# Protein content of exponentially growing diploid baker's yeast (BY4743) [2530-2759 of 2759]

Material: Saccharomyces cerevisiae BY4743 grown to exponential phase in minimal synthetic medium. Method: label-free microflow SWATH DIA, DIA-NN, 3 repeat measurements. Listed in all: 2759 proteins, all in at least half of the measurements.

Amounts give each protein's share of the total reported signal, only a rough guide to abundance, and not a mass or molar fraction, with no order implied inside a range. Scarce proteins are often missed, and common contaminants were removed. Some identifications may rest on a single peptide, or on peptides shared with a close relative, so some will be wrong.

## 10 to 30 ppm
{"gene": "APM4", "protein": "AP-2 complex subunit mu"}
{"gene": "APS2", "protein": "AP-2 complex subunit sigma"}
{"gene": "BUR2", "protein": "Protein BUR2"}
{"gene": "CEM1", "protein": "3-oxoacyl-[acyl-carrier-protein] synthase homolog"}
{"gene": "CSN12", "protein": "Cop9 signalosome complex subunit 12"}
{"gene": "ENT4", "protein": "Epsin-4"}
{"gene": "ERG29", "protein": "Ergosterol biosynthesis protein 29"}
{"gene": "GCD14", "protein": "tRNA (adenine(58)-N(1))-methyltransferase catalytic subunit TRM61"}
{"gene": "GCR2", "protein": "Glycolytic genes transcriptional activator GCR2"}
{"gene": "GPN2", "protein": "GPN-loop GTPase 2"}
{"gene": "HCS1", "protein": "DNA polymerase alpha-associated DNA helicase A"}
{"gene": "HSF1", "protein": "Heat shock transcription factor"}
{"gene": "HSK3", "protein": "DASH complex subunit HSK3"}
{"gene": "ICE2", "protein": "Protein ICE2"}
{"gene": "KIC1", "protein": "Serine/threonine-protein kinase KIC1"}
{"gene": "LDO45", "protein": "Lipid droplet organization protein LDO45"}
{"gene": "MCT1", "protein": "Malonyl CoA-acyl carrier protein transacylase, mitochondrial"}
{"gene": "MIC27", "protein": "MICOS complex subunit MIC27"}
{"gene": "MON2", "protein": "Protein MON2"}
{"gene": "NUP84", "protein": "Nucleoporin NUP84"}
{"gene": "PER33", "protein": "Pore and endoplasmic reticulum protein of 33 kDa"}
{"gene": "PEX22", "protein": "Peroxisome assembly protein 22"}
{"gene": "PSF3", "protein": "DNA replication complex GINS protein PSF3"}
{"gene": "PSY2", "protein": "Serine/threonine-protein phosphatase 4 regulatory subunit 3"}
{"gene": "REI1", "protein": "Cytoplasmic 60S subunit biogenesis factor REI1"}
{"gene": "RIB2", "protein": "Bifunctional protein RIB2"}
{"gene": "RPC17", "protein": "DNA-directed RNA polymerase III subunit RPC9"}
{"gene": "RQT4", "protein": "RQC trigger complex subunit RQT4"}
{"gene": "SNF2", "protein": "Transcription regulatory protein SNF2"}
{"gene": "SRO7", "protein": "Lethal(2) giant larvae protein homolog SRO7"}
{"gene": "SUN4", "protein": "Probable secreted beta-glucosidase SUN4"}
{"gene": "TAH1", "protein": "TPR repeat-containing protein associated with Hsp90"}
{"gene": "UBC6", "protein": "Ubiquitin-conjugating enzyme E2 6"}
{"gene": "VPS28", "protein": "Vacuolar protein sorting-associated protein 28"}
{"gene": "YBR242W", "protein": "5'-deoxynucleotidase YBR242W"}

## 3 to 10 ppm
{"gene": "ADA2", "description": "SAGA complex subunit ADA2"}
{"gene": "AIM23", "description": "Altered inheritance of mitochondria protein 23, mitochondrial"}
{"gene": "ASG1", "description": "Activator of stress genes 1"}
{"gene": "ATF2", "description": "Alcohol O-acetyltransferase 2"}
{"gene": "AVT4", "description": "Vacuolar amino acid transporter 4"}
{"gene": "BCS1", "description": "Mitochondrial chaperone BCS1"}
{"gene": "BEM3", "description": "GTPase-activating protein BEM3"}
{"gene": "BET2", "description": "Geranylgeranyl transferase type-2 subunit beta"}
{"gene": "BET4", "description": "Geranylgeranyl transferase type-2 subunit alpha"}
{"gene": "BNA2", "description": "Indoleamine 2,3-dioxygenase"}
{"gene": "BNI1", "description": "Protein BNI1"}
{"gene": "BOL1", "description": "BolA-like protein 1"}
{"gene": "BUD27", "description": "Bud site selection protein 27"}
{"gene": "BUD32", "description": "EKC/KEOPS complex subunit BUD32"}
{"gene": "CAB5", "description": "Dephospho-CoA kinase CAB5"}
{"gene": "CAC2", "description": "Chromatin assembly factor 1 subunit B"}
{"gene": "CAK1", "description": "Serine/threonine-protein kinase CAK1"}
{"gene": "CCA1", "description": "CCA tRNA nucleotidyltransferase, mitochondrial"}
{"gene": "CCC1", "description": "Protein CCC1"}
{"gene": "CDC25", "description": "Cell division control protein 25"}
{"gene": "CDD1", "description": "Cytidine deaminase"}
{"gene": "CFT1", "description": "Protein CFT1"}
{"gene": "CMC4", "description": "Cx9C motif-containing protein 4, mitochondrial"}
{"gene": "CNE1", "description": "Calnexin homolog"}
{"gene": "CNM67", "description": "Chaotic nuclear migration protein 67"}
{"gene": "COG2", "description": "Conserved oligomeric Golgi complex subunit 2"}
{"gene": "COG6", "description": "Conserved oligomeric Golgi complex subunit 6"}
{"gene": "COQ11", "description": "MIOREX complex component 2"}
{"gene": "COQ3", "description": "Ubiquinone biosynthesis O-methyltransferase, mitochondrial"}
{"gene": "COQ4", "description": "Ubiquinone biosynthesis protein COQ4, mitochondrial"}
{"gene": "CRC1", "description": "Mitochondrial carnitine carrier"}
{"gene": "CTK3", "description": "CTD kinase subunit gamma"}
{"gene": "DEP1", "description": "Transcriptional regulatory protein DEP1"}
{"gene": "DNF2", "description": "Phospholipid-transporting ATPase DNF2"}
{"gene": "DOS2", "description": "Protein DOS2"}
{"gene": "ECM32", "description": "Putative ATP-dependent RNA helicase ECM32"}
{"gene": "ECM4", "description": "Glutathione S-transferase omega-like 2"}
{"gene": "EHD3", "description": "Small ribosomal subunit protein mS47"}
{"gene": "ELP6", "description": "Elongator complex protein 6"}
{"gene": "FAL1", "description": "ATP-dependent RNA helicase FAL1"}
{"gene": "FIP1", "description": "Pre-mRNA polyadenylation factor FIP1"}
{"gene": "FUN30", "description": "ATP-dependent helicase FUN30"}
{"gene": "FZO1", "description": "Mitofusin FZO1"}
{"gene": "GAL10", "description": "Bifunctional protein GAL10"}
{"gene": "GMH1", "description": "Protein GMH1"}
{"gene": "GPB1", "description": "Guanine nucleotide-binding protein subunit beta 1"}
{"gene": "GTB1", "description": "Glucosidase 2 subunit beta"}
{"gene": "GTR1", "description": "GTP-binding protein GTR1"}
{"gene": "HAL5", "description": "Serine/threonine-protein kinase HAL5"}
{"gene": "HIF1", "description": "HAT1-interacting factor 1"}
{"gene": "HIR2", "description": "Protein HIR2"}
{"gene": "IRA1", "description": "Inhibitory regulator protein IRA1"}
{"gene": "IRC5", "description": "Uncharacterized ATP-dependent helicase IRC5"}
{"gene": "KAP114", "description": "Importin subunit beta-5"}
{"gene": "KAP120", "description": "Importin beta-like protein KAP120"}
{"gene": "KKQ8", "description": "Probable serine/threonine-protein kinase KKQ8"}
{"gene": "KTD1/UIP3", "description": "Protein-toxin resistance protein KTD1"}
{"gene": "LDH1", "description": "Lipid droplet hydrolase 1"}
{"gene": "LIP5", "description": "Lipoyl synthase, mitochondrial"}
{"gene": "LUC7", "description": "Protein LUC7"}
{"gene": "MDV1", "description": "Mitochondrial division protein 1"}
{"gene": "MGM1", "description": "Dynamin-like GTPase MGM1, mitochondrial"}
{"gene": "MGR3", "description": "Mitochondrial inner membrane i-AAA protease supercomplex subunit MGR3"}
{"gene": "MHF2", "description": "Inner kinetochore subunit MHF2"}
{"gene": "MHO1", "description": "MEMO1 family protein MHO1"}
{"gene": "MOB1", "description": "DBF2 kinase activator protein MOB1"}
{"gene": "MRC1", "description": "Mediator of replication checkpoint protein 1"}
{"gene": "MRP21", "description": "Small ribosomal subunit protein bS21m"}
{"gene": "MRPL22", "description": "Large ribosomal subunit protein uL22m"}
{"gene": "MRPL27", "description": "Large ribosomal subunit protein mL41"}
{"gene": "MRPL32", "description": "Large ribosomal subunit protein bL32m"}
{"gene": "MRPL49", "description": "Large ribosomal subunit protein bL21m"}
{"gene": "MRPL51", "description": "Large ribosomal subunit protein mL43"}
{"gene": "MRS4", "description": "Mitochondrial RNA-splicing protein MRS4"}
{"gene": "MRX3", "description": "MIOREX complex component 3"}
{"gene": "MTF1", "description": "Mitochondrial transcription factor 1"}
{"gene": "NAT3", "description": "N-terminal acetyltransferase B complex catalytic subunit NAT3"}
{"gene": "NGL1", "description": "RNA exonuclease NGL1"}
{"gene": "NMD5", "description": "Nonsense-mediated mRNA decay protein 5"}
{"gene": "NOB1", "description": "20S-pre-rRNA D-site endonuclease NOB1"}
{"gene": "NOC4", "description": "Nucleolar complex protein 4"}
{"gene": "NOP16", "description": "Nucleolar protein 16"}
{"gene": "NSA2", "description": "Ribosome biogenesis protein NSA2"}
{"gene": "NVJ1", "description": "Nucleus-vacuole junction protein 1"}
{"gene": "OKP1", "description": "Inner kinetochore subunit OKP1"}
{"gene": "ORM2", "description": "Protein ORM2"}
{"gene": "OSH3", "description": "Oxysterol-binding protein homolog 3"}
{"gene": "OTU1", "description": "Ubiquitin thioesterase OTU1"}
{"gene": "PAM18", "description": "Mitochondrial import inner membrane translocase subunit TIM14"}
{"gene": "PCL8", "description": "PHO85 cyclin-8"}
{"gene": "PEP3", "description": "Vacuolar membrane protein PEP3"}
{"gene": "PEP5", "description": "E3 ubiquitin-protein ligase PEP5"}
{"gene": "PGD1", "description": "Mediator of RNA polymerase II transcription subunit 3"}
{"gene": "PKH1", "description": "Serine/threonine-protein kinase PKH1"}
{"gene": "PPE1", "description": "Protein phosphatase methylesterase 1"}
{"gene": "PRP40", "description": "Pre-mRNA-processing protein PRP40"}
{"gene": "PTA1", "description": "Pre-tRNA-processing protein PTA1"}
{"gene": "PTC1", "description": "Protein phosphatase 2C homolog 1"}
{"gene": "RAD2", "description": "DNA repair protein RAD2"}
{"gene": "RAD3", "description": "General transcription and DNA repair factor IIH helicase subunit XPD/RAD3"}
{"gene": "RAD52", "description": "DNA repair and recombination protein RAD52"}
{"gene": "RAM1", "description": "Protein farnesyltransferase subunit beta"}
{"gene": "RGC1", "description": "Regulator of the glycerol channel 1"}
{"gene": "RHB1", "description": "GTP-binding protein RHB1"}
{"gene": "RMD8", "description": "Sporulation protein RMD8"}
{"gene": "RNH70", "description": "RNA exonuclease 1"}
{"gene": "ROM2", "description": "RHO1 GDP-GTP exchange protein 2"}
{"gene": "RPM2", "description": "Ribonuclease P protein component, mitochondrial"}
{"gene": "RRP1", "description": "Ribosomal RNA-processing protein 1"}
{"gene": "RRP14", "description": "Ribosomal RNA-processing protein 14"}
{"gene": "RRP40", "description": "Exosome complex component RRP40"}
{"gene": "RSC4", "description": "Chromatin structure-remodeling complex subunit RSC4"}
{"gene": "RSM10", "description": "Small ribosomal subunit protein uS10m"}
{"gene": "SAM35", "description": "Sorting assembly machinery 35 kDa subunit"}
{"gene": "SDT1", "description": "Suppressor of disruption of TFIIS"}
{"gene": "SEC62", "description": "Translocation protein SEC62"}
{"gene": "SEC8", "description": "Exocyst complex component SEC8"}
{"gene": "SED1", "description": "Cell wall protein SED1"}
{"gene": "SHG1", "description": "COMPASS component SHG1"}
{"gene": "SIM1", "description": "Probable secreted beta-glucosidase SIM1"}
{"gene": "SKT5", "description": "Chitin synthase regulator SKT5"}
{"gene": "SMC2", "description": "Structural maintenance of chromosomes protein 2"}
{"gene": "SNO1", "description": "Pyridoxal 5'-phosphate synthase subunit SNO1"}
{"gene": "SNU114", "description": "Pre-mRNA-splicing factor SNU114"}
{"gene": "SPC24", "description": "Kinetochore protein SPC24"}
{"gene": "SPP41", "description": "Protein SPP41"}
{"gene": "SPT20", "description": "SAGA complex subunit SPT20"}
{"gene": "SPT23/MGA2", "description": "Protein SPT23"}
{"gene": "SPT3", "description": "SAGA complex subunit SPT3"}
{"gene": "SPT7", "description": "SAGA complex subunit SPT7"}
{"gene": "SQS1", "description": "Protein SQS1"}
{"gene": "SRX1", "description": "Sulfiredoxin"}
{"gene": "STF2", "description": "ATPase-stabilizing factor 15 kDa protein"}
{"gene": "STR3", "description": "Cystathionine beta-lyase"}
{"gene": "SUR1", "description": "Mannosyl phosphorylinositol ceramide synthase SUR1"}
{"gene": "SUR2", "description": "Sphingolipid C4-hydroxylase SUR2"}
{"gene": "SWI1", "description": "SWI/SNF chromatin-remodeling complex subunit SWI1"}
{"gene": "SWI4", "description": "Regulatory protein SWI4"}
{"gene": "SWI5", "description": "Transcriptional factor SWI5"}
{"gene": "TAF4", "description": "Transcription initiation factor TFIID subunit 4"}
{"gene": "TEX1", "description": "Protein TEX1"}
{"gene": "TFC1", "description": "Transcription factor tau 95 kDa subunit"}
{"gene": "THP2", "description": "THO complex subunit THP2"}
{"gene": "TMC1", "description": "AN1-type zinc finger protein TMC1"}
{"gene": "TRI1", "description": "Protein TRI1"}
{"gene": "TRM7", "description": "tRNA (cytidine(32)/guanosine(34)-2'-O)-methyltransferase"}
{"gene": "TRM732", "description": "tRNA (32-2'-O)-methyltransferase regulator TRM732"}
{"gene": "TRS120", "description": "Trafficking protein particle complex II-specific subunit 120"}
{"gene": "UBP13", "description": "Ubiquitin carboxyl-terminal hydrolase 13"}
{"gene": "UTP6", "description": "U3 small nucleolar RNA-associated protein 6"}
{"gene": "VAC14", "description": "Vacuole morphology and inheritance protein 14"}
{"gene": "VAM7", "description": "Vacuolar morphogenesis protein 7"}
{"gene": "VAR1", "description": "Small ribosomal subunit protein uS3m"}
{"gene": "VPS54", "description": "Vacuolar protein sorting-associated protein 54"}
{"gene": "VPS64", "description": "Vacuolar protein sorting-associated protein 64"}
{"gene": "VRG4", "description": "GDP-mannose transporter 1"}
{"gene": "VTA1", "description": "Vacuolar protein sorting-associated protein VTA1"}
{"gene": "YAP1801", "description": "Clathrin coat assembly protein AP180A"}
{"gene": "YBP2", "description": "YAP1-binding protein 2"}
{"gene": "YBR230W-A", "description": "Uncharacterized protein YBR230W-A"}
{"gene": "YDC1", "description": "Alkaline ceramidase YDC1"}
{"gene": "YDR109C", "description": "D-ribulokinase YDR109C"}
{"gene": "YDR381C-A", "description": "Uncharacterized mitochondrial outer membrane protein YDR381C-A"}
{"gene": "YEL043W", "description": "Uncharacterized protein YEL043W"}
{"gene": "YFH7", "description": "ATP-dependent kinase YFH7"}
{"gene": "YLR177W", "description": "Uncharacterized protein YLR177W"}
{"gene": "YLR352W", "description": "F-box protein YLR352W"}
{"gene": "YOR022C", "description": "Probable phospholipase YOR022C, mitochondrial"}
{"gene": "YPK9", "description": "Vacuolar cation-transporting ATPase YPK9"}
{"gene": "YSF3", "description": "RDS3 complex subunit 10"}
{"gene": "YSP2", "description": "Membrane-anchored lipid-binding protein YSP2"}

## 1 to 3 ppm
{"gene name": "ATG40", "protein": "Autophagy-related protein 40"}
{"gene name": "DBP1", "protein": "ATP-dependent RNA helicase DBP1"}
{"gene name": "DIG2", "protein": "Down-regulator of invasive growth 2"}
{"gene name": "DMA1/DMA2", "protein": "E3 ubiquitin-protein ligase DMA1"}
{"gene name": "DUS4", "protein": "tRNA-dihydrouridine(20a/20b) synthase [NAD(P)+]"}
{"gene name": "FAD1", "protein": "Flavin adenine dinucleotide synthase"}
{"gene name": "IKS1", "protein": "Probable serine/threonine-protein kinase IKS1"}
{"gene name": "IMA1", "protein": "Oligo-1,6-glucosidase IMA1"}
{"gene name": "INP52", "protein": "Polyphosphatidylinositol phosphatase INP52"}
{"gene name": "MAF1", "protein": "Repressor of RNA polymerase III transcription MAF1"}
{"gene name": "MET4", "protein": "Transcriptional activator of sulfur metabolism MET4"}
{"gene name": "MRP17", "protein": "Small ribosomal subunit protein bS6m"}
{"gene name": "NAM8", "protein": "Protein NAM8"}
{"gene name": "NAT5", "protein": "N-alpha-acetyltransferase NAT5"}
{"gene name": "PET54", "protein": "Protein PET54"}
{"gene name": "POP5", "protein": "Ribonuclease P/MRP protein subunit POP5"}
{"gene name": "POP8", "protein": "Ribonucleases P/MRP protein subunit POP8"}
{"gene name": "PRP5", "protein": "Pre-mRNA-processing ATP-dependent RNA helicase PRP5"}
{"gene name": "TSR1", "protein": "Ribosome biogenesis protein TSR1"}
{"gene name": "ULS1", "protein": "ATP-dependent helicase ULS1"}
{"gene name": "UTP11", "protein": "U3 small nucleolar RNA-associated protein 11"}
{"gene name": "YBR071W", "protein": "Uncharacterized protein YBR071W"}
{"gene name": "YOR097C", "protein": "Uncharacterized protein YOR097C"}
{"gene name": "YVC1", "protein": "Calcium channel YVC1"}